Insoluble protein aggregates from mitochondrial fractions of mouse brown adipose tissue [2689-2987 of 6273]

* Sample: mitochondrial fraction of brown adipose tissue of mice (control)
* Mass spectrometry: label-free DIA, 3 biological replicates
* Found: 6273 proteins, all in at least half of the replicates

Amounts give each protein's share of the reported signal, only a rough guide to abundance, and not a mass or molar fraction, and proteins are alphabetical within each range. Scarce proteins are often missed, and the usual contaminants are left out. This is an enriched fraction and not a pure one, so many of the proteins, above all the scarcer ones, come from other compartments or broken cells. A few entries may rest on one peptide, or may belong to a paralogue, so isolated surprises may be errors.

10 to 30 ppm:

| gene | accession | description |
| --- | --- | --- |
| 2310061I04Rik | B8JJ66 | RIKEN cDNA 2310061I04 gene |
| Abcc1 | O35379 | Multidrug resistance-associated protein 1 |
| Abcc4 | E9Q236 | ATP-binding cassette sub-family C member 4 |
| Abhd1 | Q9QZC8 | Protein ABHD1 |
| Acp1 | Q9D358 | Low molecular weight phosphotyrosine protein phosphatase |
| Acsl3 | Q9CZW4 | Fatty acid CoA ligase Acsl3 |
| Acta1 | P68134 | Actin, alpha skeletal muscle |
| Adcy9 | P51830 | Adenylate cyclase type 9 |
| Adissp | Q9D1K7 | Adipose-secreted signaling protein |
| Adpgk | Q8VDL4 | ADP-dependent glucokinase |
| Ago3 | Q8CJF9 | Protein argonaute-3 |
| Agps | Q8C0I1 | Alkyldihydroxyacetonephosphate synthase, peroxisomal |
| Agrn | M0QWP1 | Agrin |
| Ak1 | Q9R0Y5 | Adenylate kinase isoenzyme 1 |
| Ak4 | Q9WUR9 | Adenylate kinase 4, mitochondrial |
| Aldh1a7 | O35945 | Aldehyde dehydrogenase, cytosolic 1 |
| Aldh7a1 | Q9DBF1 | Alpha-aminoadipic semialdehyde dehydrogenase |
| Alkbh3 | Q8K1E6 | Alpha-ketoglutarate-dependent dioxygenase alkB homolog 3 |
| Ankhd1 | E9PUR0 | Ankyrin repeat and KH domain-containing 1 |
| Ankrd28 | Q505D1 | Serine/threonine-protein phosphatase 6 regulatory ankyrin repeat subunit A |
| Ankrd40 | Q5SUE8 | Ankyrin repeat domain-containing protein 40 |
| Anp32e | P97822 | Acidic leucine-rich nuclear phosphoprotein 32 family member E |
| Ap5b1 | Q3TAP4 | AP-5 complex subunit beta-1 |
| Apip | Q9WVQ5 | Methylthioribulose-1-phosphate dehydratase |
| Appl1 | Q8K3H0 | DCC-interacting protein 13-alpha |
| Arf5 | P84084 | ADP-ribosylation factor 5 |
| Arfgap2 | Q99K28 | ADP-ribosylation factor GTPase-activating protein 2 |
| Arfgef1 | G3X9K3 | Brefeldin A-inhibited guanine nucleotide-exchange protein 1 |
| Arhgap12 | Q8C0D4 | Rho GTPase-activating protein 12 |
| Arhgap5 | P97393 | Rho GTPase-activating protein 5 |
| Arhgef15 | Q5FWH6 | Rho guanine nucleotide exchange factor 15 |
| Arl2 | Q9D0J4 | ADP-ribosylation factor-like protein 2 |
| Asns | Q61024 | Asparagine synthetase [glutamine-hydrolyzing] |
| Atg7 | Q9D906 | Ubiquitin-like modifier-activating enzyme ATG7 |
| Atg9a | Q68FE2 | Autophagy-related protein 9A |
| Atp1a3 | Q6PIC6 | Sodium/potassium-transporting ATPase subunit alpha-3 |
| Atxn2l | Q7TQH0 | Ataxin-2-like protein |
| Aup1 | P70295 | Lipid droplet-regulating VLDL assembly factor AUP1 |
| Axl | Q00993 | Tyrosine-protein kinase receptor UFO |
| Bag1 | Q60739 | BAG family molecular chaperone regulator 1 |
| Bcas3 | Q8CCN5 | BCAS3 microtubule associated cell migration factor |
| Birc6 | O88738 | Dual E2 ubiquitin-conjugating enzyme/E3 ubiquitin-protein ligase BIRC6 |
| Blmh | Q8R016 | Bleomycin hydrolase |
| Bloc1s1 | O55102 | Biogenesis of lysosome-related organelles complex 1 subunit 1 |
| Bloc1s5 | Q8R015 | Biogenesis of lysosome-related organelles complex 1 subunit 5 |
| Bri3bp | Q8BXV2 | BRI3-binding protein |
| C1qtnf9 | Q4ZJN1 | Complement C1q and tumor necrosis factor-related protein 9 |
| Cacna2d1 | O08532 | Voltage-dependent calcium channel subunit alpha-2/delta-1 |
| Cad | B2RQC6 | Multifunctional protein CAD |
| Camk2a | P11798 | Calcium/calmodulin-dependent protein kinase type II subunit alpha |
| Camk2b | Q5SVJ0 | Calcium/calmodulin-dependent protein kinase |
| Cbr2 | P08074 | Carbonyl reductase [NADPH] 2 |
| Cc2d1b | Q8BRN9 | Coiled-coil and C2 domain-containing protein 1B |
| Ccdc167 | Q9D162 | Coiled-coil domain-containing protein 167 |
| Cd209d | Q91ZW8 | CD209 antigen-like protein D |
| Cd48 | P18181 | CD48 antigen |
| Cdc42ep4 | Q9JM96 | Cdc42 effector protein 4 |
| Cdk17 | Q8K0D0 | Cyclin-dependent kinase 17 |
| Cdkal1 | Q91WE6 | Threonylcarbamoyladenosine tRNA methylthiotransferase |
| Cidec | P56198 | Lipid transferase CIDEC |
| Clec10a | P49300 | C-type lectin domain family 10 member A |
| Clic1 | Q9Z1Q5 | Chloride intracellular channel protein 1 |
| Cnih4 | Q9CX13 | Protein cornichon homolog 4 |
| Cntfr | O88507 | Ciliary neurotrophic factor receptor subunit alpha |
| Coa6 | Q8BGD8 | Cytochrome c oxidase assembly factor 6 homolog |
| Col4a1 | P02463 | Collagen alpha-1(IV) chain |
| Cops3 | O88543 | COP9 signalosome complex subunit 3 |
| Cox18 | Q8VC74 | Cytochrome c oxidase assembly protein COX18, mitochondrial |
| Crocc | Q8CJ40 | Rootletin |
| Crot | Q9DC50 | Peroxisomal carnitine O-octanoyltransferase |
| Csnk1d | Q9DC28 | Casein kinase I isoform delta |
| Csnk1g1 | Q8BTH8 | Casein kinase I isoform gamma-1 |
| Cst3 | P21460 | Cystatin-C |
| Ctif | E9Q1U6 | CBP80/20-dependent translation initiation factor |
| Cul3 | Q9JLV5 | Cullin-3 |
| Cyb5r1 | Q9DB73 | NADH-cytochrome b5 reductase 1 |
| Cybb | Q61093 | NADPH oxidase 2 |
| Cyp4f13 | Q99N19 | Cytochrome P450 CYP4F13 |
| D17h6s53e | Q9Z1R4 | Uncharacterized protein C6orf47 homolog |
| Dab2ip | Q3UHC7 | Disabled homolog 2-interacting protein |
| Dcaf7 | P61963 | DDB1- and CUL4-associated factor 7 |
| Dcun1d3 | Q8K0V2 | DCN1-like protein 3 |
| Ddo | Q922Z0 | D-aspartate oxidase |
| Dgat2 | Q9DCV3 | Diacylglycerol O-acyltransferase 2 |
| Dhx32 | Q8BZS9 | Putative pre-mRNA-splicing factor ATP-dependent RNA helicase DHX32 |
| Dmac2 | Q9D7K5 | Distal membrane-arm assembly complex protein 2 |
| Dnajb1 | Q9QYJ3 | DnaJ homolog subfamily B member 1 |
| Dock9 | A0A1D5RMM1 | Dedicator of cytokinesis protein 9 |
| Drg1 | P32233 | Developmentally-regulated GTP-binding protein 1 |
| Edem3 | Q2HXL6 | ER degradation-enhancing alpha-mannosidase-like protein 3 |
| Egln1 | Q91YE3 | Egl nine homolog 1 |
| Eif3e | P60229 | Eukaryotic translation initiation factor 3 subunit E |
| Eif4e3 | Q9DBB5 | Eukaryotic translation initiation factor 4E type 3 |
| Eif4g3 | Q80XI3 | Eukaryotic translation initiation factor 4 gamma 3 |
| Elovl6 | Q920L5 | Very long chain fatty acid elongase 6 |
| Elp3 | Q9CZX0 | Elongator complex protein 3 |
| Elp5 | Q99L85 | Elongator complex protein 5 |
| Enpp4 | Q8BTJ4 | Bis(5'-adenosyl)-triphosphatase enpp4 |
| Entpd5 | Q9WUZ9 | Ectonucleoside triphosphate diphosphohydrolase 5 |
| Ero1a | Q8R180 | ERO1-like protein alpha |
| Esam | Q925F2 | Endothelial cell-selective adhesion molecule |
| Evi5 | P97366 | Ecotropic viral integration site 5 protein |
| Exoc5 | Q3TPX4 | Exocyst complex component 5 |
| F10 | O88947 | Coagulation factor X |
| Fah | P35505 | Fumarylacetoacetase |
| Fam91a1 | Q3UVG3 | Protein FAM91A1 |
| Fbln5 | Q9WVH9 | Fibulin-5 |
| Fbxl4 | Q8BH70 | F-box/LRR-repeat protein 4 |
| Fcgr2 | P08101 | Low affinity immunoglobulin gamma Fc region receptor II |
| Fcgr3 | A0A0B4J1M6 | Low affinity immunoglobulin gamma Fc region receptor III |
| Fkbp15 | Q6P9Q6 | FK506-binding protein 15 |
| Gapvd1 | Q6PAR5 | GTPase-activating protein and VPS9 domain-containing protein 1 |
| Gar1 | Q9CY66 | H/ACA ribonucleoprotein complex subunit 1 |
| Gatb | Q99JT1 | Glutamyl-tRNA(Gln) amidotransferase subunit B, mitochondrial |
| Gbf1 | Q6DFZ1 | Golgi-specific brefeldin A-resistance guanine nucleotide exchange factor 1 |
| Ggcx | Q9QYC7 | Vitamin K-dependent gamma-carboxylase |
| Gimap4 | Q99JY3 | GTPase IMAP family member 4 |
| Gm45837 | F7D3W5 | Phosphodiesterase |
| Gmps | Q3THK7 | GMP synthase [glutamine-hydrolyzing] |
| Gnl3l | Q6PGG6 | Guanine nucleotide-binding protein-like 3-like protein |
| Golph3 | Q9CRA5 | Golgi phosphoprotein 3 |
| Gpat3 | Q8C0N2 | Glycerol-3-phosphate acyltransferase 3 |
| Gpt | Q8QZR5 | Alanine aminotransferase 1 |
| Gripap1 | Q8VD04 | GRIP1-associated protein 1 |
| Gsta4 | P24472 | Glutathione S-transferase A4 |
| Gtpbp6 | Q3U6U5 | Putative GTP-binding protein 6 |
| Gypc | Q78HU7 | Glycophorin-C |
| Hip1r | Q9JKY5 | Huntingtin-interacting protein 1-related protein |
| Hsd17b7 | O88736 | 3-keto-steroid reductase/17-beta-hydroxysteroid dehydrogenase 7 |
| Htra1 | Q9R118 | Serine protease HTRA1 |
| Htra3 | Q9D236 | Serine protease HTRA3 |
| Idi1 | P58044 | Isopentenyl-diphosphate Delta-isomerase 1 |
| Ier3ip1 | Q9CR20 | Immediate early response 3-interacting protein 1 |
| Ighg2b | A0A075B5P3 | Immunoglobulin heavy constant gamma 2B |
| Ighv1-81 | A0A075B5Y4 | Immunoglobulin heavy variable 1-81 |
| Igtp | Q9DCE9 | Immunity-related GTPase family M protein 3 |
| Irs1 | P35569 | Insulin receptor substrate 1 |
| Jagn1 | Q5XKN4 | Protein jagunal homolog 1 |
| Jmy | Q9QXM1 | Junction-mediating and -regulatory protein |
| Kpna3 | O35344 | Importin subunit alpha-4 |
| Lbr | Q3U9G9 | Delta(14)-sterol reductase LBR |
| Ldlrap1 | Q8C142 | Low density lipoprotein receptor adapter protein 1 |
| Lin7c | O88952 | Protein lin-7 homolog C |
| Lrrc40 | Q9CRC8 | Leucine-rich repeat-containing protein 40 |
| Lsm14b | Q8CGC4 | Protein LSM14 homolog B |
| Ly6a | P05533 | Lymphocyte antigen 6A-2/6E-1 |
| Lypla2 | Q9WTL7 | Acyl-protein thioesterase 2 |
| Malsu1 | Q9CWV0 | Mitochondrial assembly of ribosomal large subunit protein 1 |
| Mars1 | E9QB02 | Methionine--tRNA ligase, cytoplasmic |
| Meak7 | Q8K0P3 | MTOR-associated protein MEAK7 |
| Mfsd8 | Q8BH31 | Major facilitator superfamily domain-containing protein 8 |
| Micu3 | Q9CTY5 | Calcium uptake protein 3, mitochondrial |
| Mob4 | Q6PEB6 | MOB-like protein phocein |
| Mpv17l2 | Q8VIK2 | Mpv17-like protein 2 |
| Mrm1 | Q99J25 | rRNA methyltransferase 1, mitochondrial |
| Mrpl35 | Q9CQL6 | Large ribosomal subunit protein bL35m |
| Mto1 | Q923Z3 | 5-taurinomethyluridine-[tRNA] synthase subunit MTO1, mitochondrial |
| Mvb12b | Q6KAU4 | Multivesicular body subunit 12B |
| Myct1 | Q8R411 | Myc target protein 1 |
| Myd88 | P22366 | Myeloid differentiation primary response protein MyD88 |
| Myo1g | Q5SUA5 | Unconventional myosin-Ig |
| Myo9a | Q8C170 | Unconventional myosin-IXa |
| Naa25 | Q8BWZ3 | N-alpha-acetyltransferase 25, NatB auxiliary subunit |
| Naa35 | Q6PHQ8 | N-alpha-acetyltransferase 35, NatC auxiliary subunit |
| Nadk2 | Q8C5H8 | NAD kinase 2, mitochondrial |
| Naprt | Q8CC86 | Nicotinate phosphoribosyltransferase |
| Ndel1 | Q9ERR1 | Nuclear distribution protein nudE-like 1 |
| Nf2 | P46662 | Merlin |
| Nhsl2 | B1AXH1 | NHS-like protein 2 |
| Npepps | Q11011 | Puromycin-sensitive aminopeptidase |
| Nptn | P97300 | Neuroplastin |
| Nubp2 | Q9R061 | Cytosolic Fe-S cluster assembly factor NUBP2 |
| Nup93 | Q8BJ71 | Nuclear pore complex protein Nup93 |
| Nxf1 | Q99JX7 | Nuclear RNA export factor 1 |
| Oas1a | P11928 | 2'-5'-oligoadenylate synthase 1A |
| Ostm1 | Q8BGT0 | Osteopetrosis-associated transmembrane protein 1 |
| Pafah2 | Q8VDG7 | Platelet-activating factor acetylhydrolase 2, cytoplasmic |
| Pak2 | Q8CIN4 | Serine/threonine-protein kinase PAK 2 |
| Pard3 | Q99NH2 | Partitioning defective 3 homolog |
| Pbdc1 | Q9D0B6 | Protein PBDC1 |
| Pcmtd2 | Q8BHD8 | Protein-L-isoaspartate O-methyltransferase domain-containing protein 2 |
| Pcsk6 | E9Q4D0 | Proprotein convertase subtilisin/kexin type 6 |
| Pdp1 | Q3UV70 | [Pyruvate dehydrogenase [acetyl-transferring]]-phosphatase 1, mitochondrial |
| Pdss2 | Q33DR3 | All trans-polyprenyl-diphosphate synthase PDSS2 |
| Pecr | Q99MZ7 | Peroxisomal trans-2-enoyl-CoA reductase |
| Pet117 | P0DJF2 | Protein PET117 homolog, mitochondrial |
| Pex11a | Q9Z211 | Peroxisomal membrane protein 11A |
| Pex19 | Q8VCI5 | Peroxisomal biogenesis factor 19 |
| Pih1d1 | Q9CQJ2 | PIH1 domain-containing protein 1 |
| Pik3r1 | P26450 | Phosphatidylinositol 3-kinase regulatory subunit alpha |
| Pitpnm2 | Q6ZPQ6 | Membrane-associated phosphatidylinositol transfer protein 2 |
| Plcb1 | Q9Z1B3 | 1-phosphatidylinositol 4,5-bisphosphate phosphodiesterase beta-1 |
| Plp2 | Q9R1Q7 | Proteolipid protein 2 |
| Pltp | P55065 | Phospholipid transfer protein |
| Ppig | A2AR02 | Peptidyl-prolyl cis-trans isomerase G |
| Ppp1r7 | Q3UM45 | Protein phosphatase 1 regulatory subunit 7 |
| Ppp2r5b | Q6PD28 | Serine/threonine-protein phosphatase 2A 56 kDa regulatory subunit beta isoform |
| Ppp3cb | P48453 | Serine/threonine-protein phosphatase 2B catalytic subunit beta isoform |
| Pptc7 | Q6NVE9 | Protein phosphatase PTC7 homolog |
| Prkd2 | Q8BZ03 | Serine/threonine-protein kinase D2 |
| Prnp | P04925 | Major prion protein |
| Prpf8 | Q99PV0 | Pre-mRNA-processing-splicing factor 8 |
| Prrc2a | Q7TSC1 | Protein PRRC2A |
| Ptcd2 | Q8R3K3 | Pentatricopeptide repeat-containing protein 2, mitochondrial |
| Puf60 | Q3UEB3 | Poly(U)-binding-splicing factor PUF60 |
| Pycr2 | Q922Q4 | Pyrroline-5-carboxylate reductase 2 |
| Pycr3 | Q9DCC4 | Pyrroline-5-carboxylate reductase 3 |
| Qdpr | Q8BVI4 | Dihydropteridine reductase |
| Rab4b | Q91ZR1 | Ras-related protein Rab-4B |
| Rabac1 | Q9Z0S9 | Prenylated Rab acceptor protein 1 |
| Rabl3 | Q9D4V7 | Rab-like protein 3 |
| Raly | Q64012 | RNA-binding protein Raly |
| Rap2a | Q80ZJ1 | Ras-related protein Rap-2a |
| Rbms1 | Q91W59 | RNA-binding motif, single-stranded-interacting protein 1 |
| Rer1 | Q9CQU3 | Protein RER1 |
| Rfc4 | Q99J62 | Replication factor C subunit 4 |
| Rftn1 | Q6A0D4 | Raftlin |
| Ripor1 | Q68FE6 | Rho family-interacting cell polarization regulator 1 |
| Rpl29 | P47915 | Large ribosomal subunit protein eL29 |
| Rpl34 | Q9D1R9 | Large ribosomal subunit protein eL34 |
| Rpl35 | Q6ZWV7 | Large ribosomal subunit protein uL29 |
| Rpl37a | P61514 | Large ribosomal subunit protein eL43 |
| Rpl39 | P62892 | Large ribosomal subunit protein eL39 |
| Rpp25l | Q99JH1 | Ribonuclease P protein subunit p25-like protein |
| Rps6ka4 | Q9Z2B9 | Ribosomal protein S6 kinase alpha-4 |
| Scara5 | Q8K299 | Scavenger receptor class A member 5 |
| Scyl2 | Q8CFE4 | SCY1-like protein 2 |
| Sec61a1 | P61620 | Protein transport protein Sec61 subunit alpha isoform 1 |
| Sec62 | Q8BU14 | Translocation protein SEC62 |
| Serpinb6 | Q60854 | Serpin B6 |
| Serpinf1 | P97298 | Pigment epithelium-derived factor |
| Sf3b3 | Q921M3 | Splicing factor 3B subunit 3 |
| Sgcb | P82349 | Beta-sarcoglycan |
| Sh3d19 | Q91X43 | SH3 domain-containing protein 19 |
| Shank3 | Q4ACU6 | SH3 and multiple ankyrin repeat domains protein 3 |
| Sik2 | Q8CFH6 | Serine/threonine-protein kinase SIK2 |
| Skic2 | Q6NZR5 | Superkiller complex protein 2 |
| Slc12a9 | Q99MR3 | Solute carrier family 12 member 9 |
| Slc4a2 | P13808 | Anion exchange protein 2 |
| Slc5a6 | Q5U4D8 | Sodium-dependent multivitamin transporter |
| Smtnl1 | Q99LM3 | Smoothelin-like protein 1 |
| Snrnp27 | Q8K194 | U4/U6.U5 small nuclear ribonucleoprotein 27 kDa protein |
| Snx14 | Q8BHY8 | Sorting nexin-14 |
| Snx18 | Q8C788 | Sorting nexin |
| Sod3 | O09164 | Extracellular superoxide dismutase [Cu-Zn] |
| Sorbs3 | Q9R1Z8 | Vinexin |
| Sowahc | Q8C0J6 | Ankyrin repeat domain-containing protein SOWAHC |
| Spart | Q8R1X6 | Spartin |
| Spg21 | Q9CQC8 | Maspardin |
| Spire1 | A0A5H1ZRL1 | Protein spire homolog 1 |
| Sqle | P52019 | Squalene monooxygenase |
| Srgap2 | Q91Z67 | SLIT-ROBO Rho GTPase-activating protein 2 |
| Srpra | Q9DBG7 | Signal recognition particle receptor subunit alpha |
| Srsf5 | O35326 | Serine/arginine-rich splicing factor 5 |
| Stac3 | Q8BZ71 | SH3 and cysteine-rich domain-containing protein 3 |
| Stambp | Q9CQ26 | STAM-binding protein |
| Stard13 | Q923Q2 | StAR-related lipid transfer protein 13 |
| Stk38 | Q91VJ4 | Serine/threonine-protein kinase 38 |
| Strip1 | Q8C079 | Striatin-interacting protein 1 |
| Sts | P50427 | Steryl-sulfatase |
| Stx16 | Q8BVI5 | Syntaxin-16 |
| Stx18 | Q8VDS8 | Syntaxin-18 |
| Syne2 | Q6ZWQ0 | Nesprin-2 |
| Syt1 | P46096 | Synaptotagmin-1 |
| Tbc1d20 | Q9D9I4 | TBC1 domain family member 20 |
| Tcea1 | P10711 | Transcription elongation factor A protein 1 |
| Tcf25 | Q8R3L2 | Ribosome quality control complex subunit TCF25 |
| Tdrd7 | Q8K1H1 | Tudor domain-containing protein 7 |
| Tex2 | Q6ZPJ0 | Testis-expressed protein 2 |
| Tfg | Q9Z1A1 | TFG protein |
| Tgfbi | P82198 | Transforming growth factor-beta-induced protein ig-h3 |
| Thnsl1 | Q8BH55 | Threonine synthase-like 1 |
| Timm8b | P62077 | Mitochondrial import inner membrane translocase subunit Tim8 B |
| Tmem129 | Q8K304 | E3 ubiquitin-protein ligase TM129 |
| Tmpo | Q61029 | Lamina-associated polypeptide 2, isoforms beta/delta/epsilon/gamma |
| Tmub1 | Q9JMG3 | Transmembrane and ubiquitin-like domain-containing protein 1 |
| Tnk2 | O54967 | Activated CDC42 kinase 1 |
| Tor1aip2 | Q8BYU6 | Torsin-1A-interacting protein 2 |
| Tpm4 | Q6IRU2 | Tropomyosin alpha-4 chain |
| Tppp3 | Q9CRB6 | Tubulin polymerization-promoting protein family member 3 |
| Trappc5 | Q9CQA1 | Trafficking protein particle complex subunit 5 |
| Trpv2 | Q9WTR1 | Transient receptor potential cation channel subfamily V member 2 |
| Tubgcp2 | Q921G8 | Gamma-tubulin complex component 2 |
| Tubgcp4 | Q9D4F8 | Gamma-tubulin complex component 4 |
| Tut7 | Q5BLK4 | Terminal uridylyltransferase 7 |
| U2surp | Q6NV83 | U2 snRNP-associated SURP motif-containing protein |
| Ube2h | P62257 | Ubiquitin-conjugating enzyme E2 H |
| Ube3b | Q9ES34 | Ubiquitin-protein ligase E3B |
| Ugt1a6 | Q64435 | UDP-glucuronosyltransferase 1A6 |
| Upp2 | Q8R093 | Uridine phosphorylase |
| Usp25 | P57080 | Ubiquitin carboxyl-terminal hydrolase 25 |
| Vamp8 | O70404 | Vesicle-associated membrane protein 8 |
| Vipas39 | Q8BGQ1 | Spermatogenesis-defective protein 39 homolog |
| Vps50 | Q8CI71 | Syndetin |
| Vrk3 | Q8K3G5 | Serine/threonine-protein kinase VRK3 |
| Znrf2 | Q71FD5 | E3 ubiquitin-protein ligase ZNRF2 |
| Zranb2 | Q9R020 | Zinc finger Ran-binding domain-containing protein 2 |
| Zw10 | O54692 | Centromere/kinetochore protein zw10 homolog |
| Zzef1 | Q5SSH7 | Zinc finger ZZ-type and EF-hand domain-containing protein 1 |